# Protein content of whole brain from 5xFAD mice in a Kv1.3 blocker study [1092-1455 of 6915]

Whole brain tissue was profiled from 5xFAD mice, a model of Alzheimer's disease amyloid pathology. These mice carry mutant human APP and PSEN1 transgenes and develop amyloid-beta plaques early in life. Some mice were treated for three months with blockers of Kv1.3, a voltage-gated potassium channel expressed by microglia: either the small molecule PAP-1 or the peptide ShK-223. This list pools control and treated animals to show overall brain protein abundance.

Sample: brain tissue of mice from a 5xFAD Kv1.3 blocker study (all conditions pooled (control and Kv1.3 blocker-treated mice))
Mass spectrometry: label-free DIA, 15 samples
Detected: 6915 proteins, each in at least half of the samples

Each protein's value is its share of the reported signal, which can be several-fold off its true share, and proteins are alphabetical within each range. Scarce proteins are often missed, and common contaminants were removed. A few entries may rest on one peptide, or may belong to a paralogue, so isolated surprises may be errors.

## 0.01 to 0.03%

| symbol | name |
| --- | --- |
| Abcb8 | Mitochondrial potassium channel ATP-binding subunit |
| Abi2 | Abl interactor 2 |
| Acp6 | Lysophosphatidic acid phosphatase type 6 |
| Acsl4 | Long-chain-fatty-acid--CoA ligase 4 |
| Acsl6 | Long-chain-fatty-acid--CoA ligase 6 |
| Adam23 | Disintegrin and metalloproteinase domain-containing protein 23 |
| Agfg1 | Arf-GAP domain and FG repeat-containing protein 1 |
| Ahsa1 | Activator of 90 kDa heat shock protein ATPase homolog 1 |
| Alyref | THO complex subunit 4 |
| Ankrd27 | Ankyrin repeat domain-containing protein 27 |
| Anxa7 | Annexin A7 |
| Apip | Methylthioribulose-1-phosphate dehydratase |
| Arf4 | ADP-ribosylation factor 4 |
| Arhgap1 | Rho GTPase-activating protein 1 |
| Arsb | Arylsulfatase B |
| Atp6ap2 | Renin receptor |
| Bex1 | Protein BEX1 |
| Bles03 | UPF0696 protein C11orf68 homolog |
| Bnc2 | Zinc finger protein basonuclin-2 |
| Brd4 | Bromodomain-containing protein 4 |
| Bsdc1 | BSD domain-containing protein 1 |
| Btf3l4 | Transcription factor BTF3 homolog 4 |
| Cab39 | Calcium-binding protein 39 |
| Cacna1e | Voltage-dependent R-type calcium channel subunit alpha-1E |
| Cacnb4 | Voltage-dependent L-type calcium channel subunit beta-4 |
| Cacybp | Calcyclin-binding protein |
| Cadm4 | Cell adhesion molecule 4 |
| Camk4 | Calcium/calmodulin-dependent protein kinase type IV |
| Ccdc186 | Coiled-coil domain-containing protein 186 |
| Cd86 | T-lymphocyte activation antigen CD86 |
| Cdc42ep5 | Cdc42 effector protein 5 |
| Cdh22 | Cadherin-22 |
| Cds2 | Phosphatidate cytidylyltransferase 2 |
| Celf2 | CUGBP Elav-like family member 2 |
| Cep170 | Centrosomal protein of 170 kDa |
| Cmas | N-acylneuraminate cytidylyltransferase |
| Cntn3 | Contactin-3 |
| Cntnap1 | Contactin-associated protein 1 |
| Copb2 | Coatomer subunit beta' |
| Cops4 | COP9 signalosome complex subunit 4 |
| Cops8 | COP9 signalosome complex subunit 8 |
| Coro1b | Coronin-1B |
| Cripto | Teratocarcinoma-derived growth factor |
| Crk | Adapter molecule crk |
| Cryl1 | Lambda-crystallin homolog |
| Cryzl1 | Quinone oxidoreductase-like protein 1 |
| Cse1l | Exportin-2 |
| Ctnna2 | Catenin alpha-2 |
| Ctnnb1 | Catenin beta-1 |
| Cul4b | Cullin-4B |
| Cyb5a | Cytochrome b5 |
| Dbnl | Drebrin-like protein |
| Dclk3 | Serine/threonine-protein kinase DCLK3 |
| Dhrs1 | Dehydrogenase/reductase SDR family member 1 |
| Dlg1 | Disks large homolog 1 |
| Dlg3 | Disks large homolog 3 |
| Dlgap4 | Disks large-associated protein 4 |
| Eci2 | Enoyl-CoA delta isomerase 2 |
| Eif4a1 | Eukaryotic initiation factor 4A-I |
| Ezr | Ezrin |
| Fam98b | Protein FAM98B |
| Farsb | Phenylalanine--tRNA ligase beta subunit |
| Fbxo2 | F-box only protein 2 |
| Fdps | Farnesyl pyrophosphate synthase |
| Flot1 | Flotillin-1 |
| Fsd1 | Fibronectin type III and SPRY domain-containing protein 1 |
| Ftl1 | Ferritin light chain 1 |
| Fxyd1 | Phospholemman |
| Gas7 | Growth arrest-specific protein 7 |
| Gdap1 | Ganglioside-induced differentiation-associated protein 1 |
| Get3 | ATPase GET3 |
| Gga3 | ADP-ribosylation factor-binding protein GGA3 |
| Gna11 | Guanine nucleotide-binding protein subunit alpha-11 |
| Gprin1 | G protein-regulated inducer of neurite outgrowth 1 |
| Grm3 | Metabotropic glutamate receptor 3 |
| H1-5 | Histone H1.5 |
| Hdgf | Hepatoma-derived growth factor |
| Hnrnpf | Heterogeneous nuclear ribonucleoprotein F |
| Hsd17b4 | Peroxisomal multifunctional enzyme type 2 |
| Hsdl1 | Inactive hydroxysteroid dehydrogenase-like protein 1 |
| Htr2a | 5-hydroxytryptamine receptor 2A |
| Hyou1 | Hypoxia up-regulated protein 1 |
| Iqsec2 | IQ motif and SEC7 domain-containing protein 2 |
| Itgam | Integrin alpha-M |
| Kctd16 | BTB/POZ domain-containing protein KCTD16 |
| Kgd4 | Alpha-ketoglutarate dehydrogenase component 4 |
| Kif2a | Kinesin-like protein KIF2A |
| Kif5b | Kinesin-1 heavy chain |
| Ktn1 | Kinectin |
| Lama1 | Laminin subunit alpha-1 |
| Lancl1 | Glutathione S-transferase LANCL1 |
| Letm1 | Mitochondrial proton/calcium exchanger protein |
| Lrsam1 | E3 ubiquitin-protein ligase LRSAM1 |
| Lypla2 | Acyl-protein thioesterase 2 |
| Maoa | Amine oxidase [flavin-containing] A |
| Maob | Amine oxidase [flavin-containing] B |
| Mapk9 | Mitogen-activated protein kinase 9 |
| Mgll | Monoglyceride lipase |
| Micos13 | MICOS complex subunit MIC13 |
| Mlf2 | Myeloid leukemia factor 2 |
| Mpi | Mannose-6-phosphate isomerase |
| Mrpl10 | Large ribosomal subunit protein uL10m |
| Mtarc2 | Mitochondrial amidoxime reducing component 2 |
| Mtch1 | Mitochondrial carrier homolog 1 |
| Myh9 | Myosin-9 |
| Nbea | Neurobeachin |
| Ncam2 | Neural cell adhesion molecule 2 |
| Nceh1 | Neutral cholesterol ester hydrolase 1 |
| Ndufb9 | NADH dehydrogenase [ubiquinone] 1 beta subcomplex subunit 9 |
| Nebl |  |
| Nptxr | Neuronal pentraxin receptor |
| Nt5c3a | Cytosolic 5'-nucleotidase 3A |
| Nucks1 | Nuclear ubiquitous casein and cyclin-dependent kinase substrate 1 |
| Nudc | Nuclear migration protein nudC |
| Ogt | UDP-N-acetylglucosamine--peptide N-acetylglucosaminyltransferase 110 kDa subunit |
| Pdap1 | 28 kDa heat- and acid-stable phosphoprotein |
| Pdia6 | Protein disulfide-isomerase A6 |
| Pef1 | Peflin |
| Pgp | Glycerol-3-phosphate phosphatase |
| Phactr1 | Phosphatase and actin regulator 1 |
| Phpt1 | 14 kDa phosphohistidine phosphatase |
| Phtf1 | Protein PHTF1 |
| Pi4ka | Phosphatidylinositol 4-kinase alpha |
| Pip4k2a | Phosphatidylinositol 5-phosphate 4-kinase type-2 alpha |
| Pla2g15 | Lysosomal phospholipase A and acyltransferase |
| Pls3 | Plastin-3 |
| Pomt2 | Protein O-mannosyl-transferase 2 |
| Ppm1e | Protein phosphatase 1E |
| Ppp1cc | Serine/threonine-protein phosphatase PP1-gamma catalytic subunit |
| Ppp1r2 | Protein phosphatase inhibitor 2 |
| Ppp2r5e | Serine/threonine-protein phosphatase 2A 56 kDa regulatory subunit epsilon isoform |
| Ppt1 | Palmitoyl-protein thioesterase 1 |
| Prcd | Photoreceptor disk component PRCD |
| Prpf6 | Pre-mRNA-processing factor 6 |
| Prph2 | Peripherin-2 |
| Prpsap2 | Phosphoribosyl pyrophosphate synthase-associated protein 2 |
| Psmb1 | Proteasome subunit beta type-1 |
| Psmb3 | Proteasome subunit beta type-3 |
| Psmd8 | 26S proteasome non-ATPase regulatory subunit 8 |
| Pycr3 | Pyrroline-5-carboxylate reductase 3 |
| Rab5b | Ras-related protein Rab-5B |
| Ranbp1 | Ran-specific GTPase-activating protein |
| Ranbp2 | E3 SUMO-protein ligase RanBP2 |
| Rbx1 | E3 ubiquitin-protein ligase RBX1 |
| Rpl34 | Large ribosomal subunit protein eL34 |
| Rpl35 | Large ribosomal subunit protein uL29 |
| Rpl35a | Large ribosomal subunit protein eL33 |
| Rpl9 | Large ribosomal subunit protein uL6 |
| Rpn1 | Dolichyl-diphosphooligosaccharide--protein glycosyltransferase subunit 1 |
| Rps23 | Small ribosomal subunit protein uS12 |
| Rps26 | Small ribosomal subunit protein eS26 |
| Rps28 | Small ribosomal subunit protein eS28 |
| Rps5 | Small ribosomal subunit protein uS7 |
| Rptor | Regulatory-associated protein of mTOR |
| Rufy3 | Protein RUFY3 |
| Scfd2 | Sec1 family domain-containing protein 2 |
| Sec22b | Vesicle-trafficking protein SEC22b |
| Septin2 | Septin-2 |
| Septin4 | Septin-4 |
| Sfxn1 | Sideroflexin-1 |
| Sh3bgrl2 | SH3 domain-binding glutamic acid-rich-like protein 2 |
| Sh3rf1 | E3 ubiquitin-protein ligase SH3RF1 |
| Shank2 | SH3 and multiple ankyrin repeat domains protein 2 |
| Shroom2 | Protein Shroom2 |
| Sin3a | Paired amphipathic helix protein Sin3a |
| Slc13a1 | Solute carrier family 13 member 1 |
| Snap47 | Synaptosomal-associated protein 47 |
| Snrpd3 | Small nuclear ribonucleoprotein Sm D3 |
| Snta1 | Alpha-1-syntrophin |
| Snx1 | Sorting nexin-1 |
| Spr | Sepiapterin reductase |
| Srr | Serine racemase |
| Srsf1 | Serine/arginine-rich splicing factor 1 |
| Srsf5 | Serine/arginine-rich splicing factor 5 |
| Srsf7 | Serine/arginine-rich splicing factor 7 |
| Strap | Serine-threonine kinase receptor-associated protein |
| Stx12 | Syntaxin-12 |
| Sugt1 | Protein SGT1 homolog |
| Syne1 | Nesprin-1 |
| Tardbp | TAR DNA-binding protein 43 |
| Tmem30a | Cell cycle control protein 50A |
| Tor2a |  |
| U2surp | U2 snRNP-associated SURP motif-containing protein |
| Ube2o | (E3-independent) E2 ubiquitin-conjugating enzyme UBE2O |
| Ube2v2 | Ubiquitin-conjugating enzyme E2 variant 2 |
| Ubqln2 | Ubiquilin-2 |
| Uchl5 | Ubiquitin carboxyl-terminal hydrolase isozyme L5 |
| Ugp2 | UTP--glucose-1-phosphate uridylyltransferase |
| Unc45a | Protein unc-45 homolog A |
| Vat1 | Synaptic vesicle membrane protein VAT-1 homolog |
| Ykt6 | Synaptobrevin homolog YKT6 |
| Zfp184 | Zinc finger protein 184 |
| Znf148 | Zinc finger protein 148 |

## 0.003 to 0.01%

| gene name | name |
| --- | --- |
| Abcf1 | ATP-binding cassette sub-family F member 1 |
| Abhd12 | Lysophosphatidylserine lipase ABHD12 |
| Acyp2 | Acylphosphatase-2 |
| Adsl | Adenylosuccinate lyase |
| Akap12 | A-kinase anchor protein 12 |
| Ampd2 | AMP deaminase 2 |
| Ank3 | Ankyrin-3 |
| Ap3b2 | AP-3 complex subunit beta-2 |
| Ap4e1 | AP-4 complex subunit epsilon-1 |
| Arfgap1 | ADP-ribosylation factor GTPase-activating protein 1 |
| Arhgap26 | Rho GTPase-activating protein 26 |
| Arl3 | ADP-ribosylation factor-like protein 3 |
| Arrb1 | Beta-arrestin-1 |
| Atp1a4 | Sodium/potassium-transporting ATPase subunit alpha-4 |
| Atp6v1g1 | V-type proton ATPase subunit G 1 |
| Bace1 | Beta-secretase 1 |
| Blmh | Bleomycin hydrolase |
| Bmp2k | BMP-2-inducible protein kinase |
| Bphl | Serine hydrolase BPHL |
| Cad | Multifunctional protein CAD |
| Camkk2 | Calcium/calmodulin-dependent protein kinase kinase 2 |
| Capn2 | Calpain-2 catalytic subunit |
| Cask | Peripheral plasma membrane protein CASK |
| Cat | Catalase |
| Cbx3 | Chromobox protein homolog 3 |
| Ccnq | Cyclin-Q |
| Ccr7 | C-C chemokine receptor type 7 |
| Cdc37 | Hsp90 co-chaperone Cdc37 |
| Cdh13 | Cadherin-13 |
| Cdipt | CDP-diacylglycerol--inositol 3-phosphatidyltransferase |
| Chmp4b | Charged multivesicular body protein 4b |
| Comtd1 | Catechol O-methyltransferase domain-containing protein 1 |
| Cops3 | COP9 signalosome complex subunit 3 |
| Cops6 | COP9 signalosome complex subunit 6 |
| Coro2a | Coronin-2A |
| Cpd | Carboxypeptidase D |
| Cpped1 | Serine/threonine-protein phosphatase CPPED1 |
| Cpsf1 | Cleavage and polyadenylation specificity factor subunit 1 |
| Ctnnd1 | Catenin delta-1 |
| Cul5 | Cullin-5 |
| Cyb5r1 | NADH-cytochrome b5 reductase 1 |
| Czib | CXXC motif containing zinc binding protein |
| Ddx50 | ATP-dependent RNA helicase DDX50 |
| Dnajb6 | DnaJ homolog subfamily B member 6 |
| Dock9 | Dedicator of cytokinesis protein 9 |
| Dync1i1 | Cytoplasmic dynein 1 intermediate chain 1 |
| Ear1 | Eosinophil cationic protein 1 |
| Echdc1 | Ethylmalonyl-CoA decarboxylase |
| Ecpas | Proteasome adapter and scaffold protein ECM29 |
| Eif1 | Eukaryotic translation initiation factor 1 |
| Eif3c | Eukaryotic translation initiation factor 3 subunit C |
| Ephx2 | Bifunctional epoxide hydrolase 2 |
| Faf1 | FAS-associated factor 1 |
| Flot2 | Flotillin-2 |
| Gabbr1 | Gamma-aminobutyric acid type B receptor subunit 1 |
| Gad1 | Glutamate decarboxylase 1 |
| Ganab | Neutral alpha-glucosidase AB |
| Gapvd1 | GTPase-activating protein and VPS9 domain-containing protein 1 |
| Gga1 | ADP-ribosylation factor-binding protein GGA1 |
| Glrx3 | Glutaredoxin-3 |
| Gmps | GMP synthase [glutamine-hydrolyzing] |
| Gng3 | Guanine nucleotide-binding protein G(I)/G(S)/G(O) subunit gamma-3 |
| Gng7 | Guanine nucleotide-binding protein G(I)/G(S)/G(O) subunit gamma-7 |
| Gsn | Gelsolin |
| Hgs | Hepatocyte growth factor-regulated tyrosine kinase substrate |
| Hint2 | Adenosine 5'-monophosphoramidase HINT2 |
| Homer2 | Homer protein homolog 2 |
| Hp1bp3 | Heterochromatin protein 1-binding protein 3 |
| Hras | GTPase HRas |
| Hsd17b8 | (3R)-3-hydroxyacyl-CoA dehydrogenase |
| Hspa1l | Heat shock 70 kDa protein 1-like |
| Idi1 | Isopentenyl-diphosphate Delta-isomerase 1 |
| Il6ra | Interleukin-6 receptor subunit alpha |
| Ipo7 | Importin-7 |
| Iqsec1 | IQ motif and SEC7 domain-containing protein 1 |
| Irf3 | Interferon regulatory factor 3 |
| Itpa | Inosine triphosphate pyrophosphatase |
| Itsn1 | Intersectin-1 |
| Jph4 | Junctophilin-4 |
| Kcna1 | Potassium voltage-gated channel subfamily A member 1 |
| Kctd12 | BTB/POZ domain-containing protein KCTD12 |
| Khsrp | Far upstream element-binding protein 2 |
| Kif21a | Kinesin-like protein KIF21A |
| Klc1 | Kinesin light chain 1 |
| Lgals1 | Galectin-1 |
| Llgl1 | Lethal(2) giant larvae protein homolog 1 |
| Lman2 | Vesicular integral-membrane protein VIP36 |
| Lrrtm1 | Leucine-rich repeat transmembrane neuronal protein 1 |
| Lta4h | Leukotriene A-4 hydrolase |
| Mat2a | S-adenosylmethionine synthase isoform type-2 |
| Mcts1 | Malignant T-cell-amplified sequence 1 |
| Me1 | NADP-dependent malic enzyme |
| Mill1 | MHC class I-like protein MILL1 |
| Mink1 | Misshapen-like kinase 1 |
| Mmab | Corrinoid adenosyltransferase MMAB |
| Mrps35 | Small ribosomal subunit protein mS35 |
| Mtfr1l | Mitochondrial fission regulator 1-like |
| Mtnd4 | NADH-ubiquinone oxidoreductase chain 4 |
| Mtx2 | Metaxin-2 |
| Muc4 | Mucin-4 |
| Nbl1 | Neuroblastoma suppressor of tumorigenicity 1 |
| Ndrg1 | Protein NDRG1 |
| Ngly1 | Peptide-N(4)-(N-acetyl-beta-glucosaminyl)asparagine amidase |
| Nisch | Nischarin |
| Nmt1 | Glycylpeptide N-tetradecanoyltransferase 1 |
| Nolc1 | Nucleolar and coiled-body phosphoprotein 1 |
| Npdc1 | Neural proliferation differentiation and control protein 1 |
| Nrn1 | Neuritin |
| Nrxn1 |  |
| Nup37 | Nucleoporin Nup37 |
| Nutf2 | Nuclear transport factor 2 |
| Oxnad1 | Oxidoreductase NAD-binding domain-containing protein 1 |
| Pakap | PALM2-AKAP2 fusion protein |
| Pclo | Protein piccolo |
| Pip4k2c | Phosphatidylinositol 5-phosphate 4-kinase type-2 gamma |
| Plppr4 | Phospholipid phosphatase-related protein type 4 |
| Ppp5c | Serine/threonine-protein phosphatase 5 |
| Prkca | Protein kinase C alpha type |
| Psmc1 | 26S proteasome regulatory subunit 4 |
| Psmc2 | 26S proteasome regulatory subunit 7 |
| Psmc3 | 26S proteasome regulatory subunit 6A |
| Psmd1 | 26S proteasome non-ATPase regulatory subunit 1 |
| Psmd11 | 26S proteasome non-ATPase regulatory subunit 11 |
| Psmd4 | 26S proteasome non-ATPase regulatory subunit 4 |
| Ptk2b | Protein-tyrosine kinase 2-beta |
| Rab21 | Ras-related protein Rab-21 |
| Rab3b | Ras-related protein Rab-3B |
| Rabgef1 | Rab5 GDP/GTP exchange factor |
| Rap1a | Ras-related protein Rap-1A |
| Rap1gap | Rap1 GTPase-activating protein 1 |
| Rcn2 | Reticulocalbin-2 |
| Reps2 | RalBP1-associated Eps domain-containing protein 2 |
| Rgs14 | Regulator of G-protein signaling 14 |
| Rhog | Rho-related GTP-binding protein RhoG |
| Rnh1 | Ribonuclease inhibitor |
| Rogdi | Protein rogdi homolog |
| Rpl13a | Large ribosomal subunit protein uL13 |
| Rpl24 | Large ribosomal subunit protein eL24 |
| Rpl38 | Large ribosomal subunit protein eL38 |
| Rps17 | Small ribosomal subunit protein eS17 |
| Sccpdh | Saccharopine dehydrogenase-like oxidoreductase |
| Scrn3 | Secernin-3 |
| Serbp1 | SERPINE1 mRNA-binding protein 1 |
| Serinc1 | Serine incorporator 1 |
| Sestd1 | SEC14 domain and spectrin repeat-containing protein 1 |
| Shank3 | SH3 and multiple ankyrin repeat domains protein 3 |
| Skt | Sickle tail protein |
| Slc25a20 | Mitochondrial carnitine/acylcarnitine carrier protein |
| Slc38a3 | Sodium-coupled neutral amino acid transporter 3 |
| Slc8a1 | Sodium/calcium exchanger 1 |
| Slc9a6 | Sodium/hydrogen exchanger 6 |
| Snrnp200 | U5 small nuclear ribonucleoprotein 200 kDa helicase |
| Sri | Sorcin |
| Stxbp5 | Syntaxin-binding protein 5 |
| Syn3 | Synapsin-3 |
| Syncrip | Heterogeneous nuclear ribonucleoprotein Q |
| Tcerg1 | Transcription elongation regulator 1 |
| Tecr | Very-long-chain enoyl-CoA reductase |
| Tmem14c | Transmembrane protein 14C |
| Tmem260 | Protein O-mannosyl-transferase TMEM260 |
| Tnpo3 | Transportin-3 |
| Tpp2 | Tripeptidyl-peptidase 2 |
| Tprg1l | Tumor protein p63-regulated gene 1-like protein |
| Tsn | Translin |
| Tsnax | Translin-associated protein X |
| Txnl1 | Thioredoxin-like protein 1 |
| Ube3c | Ubiquitin-protein ligase E3C |
| Ugcg | Ceramide glucosyltransferase |
| Vcl | Vinculin |
| Wdr45 | WD repeat domain phosphoinositide-interacting protein 4 |
| Wfs1 | Wolframin |